**Sus scrofa parvalbumin alpha isoform X2 (XP_020946619.1)**

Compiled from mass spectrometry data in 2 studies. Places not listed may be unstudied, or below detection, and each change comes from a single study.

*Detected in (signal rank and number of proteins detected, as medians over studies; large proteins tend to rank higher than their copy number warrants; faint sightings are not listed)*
triceps brachii muscle: rank 66 of 950 (1 study)
biceps femoris muscle: rank 73 of 910 (1 study)
skeletal muscle (upper arm): rank 220 of 1600 (1 study)
skeletal muscle: rank 440 of 1800 (2 studies, 160 to 720)
skeletal muscle (thigh): rank 440 of 1700 (1 study)

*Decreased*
DMD exon 52 deletion vs wild type, 4 months old [skeletal muscle of domestic pigs]: 11x (n=4)